== HRG, Histidine-rich glycoprotein in Gallus gallus ==

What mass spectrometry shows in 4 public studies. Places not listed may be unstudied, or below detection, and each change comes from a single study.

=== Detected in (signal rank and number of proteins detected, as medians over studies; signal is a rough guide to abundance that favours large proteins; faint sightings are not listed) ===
- blood plasma [rank 32 of 410 (2 studies, 25 to 40)]
- liver [rank 1900 of 5300 (1 study)]

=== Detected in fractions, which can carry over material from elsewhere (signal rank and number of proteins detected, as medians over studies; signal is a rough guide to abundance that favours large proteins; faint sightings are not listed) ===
- egg yolk, extracellular vesicles [rank 110 of 490 (1 study)]

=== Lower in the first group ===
- blood plasma of broiler chickens | severe necrotic enteritis vs control | 1.7-fold (n=9)